LOC100793930 – AP-2 complex subunit alpha, Glycine max

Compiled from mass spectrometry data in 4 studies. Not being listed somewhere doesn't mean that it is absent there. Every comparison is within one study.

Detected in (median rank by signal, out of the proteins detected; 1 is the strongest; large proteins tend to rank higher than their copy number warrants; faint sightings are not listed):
root	#790 of 5500 (1 study)
seed	#970 of 3500 (1 study)
leaf	#2400 of 7200 (1 study)
alternative protein food	#2500 of 4300 (1 study)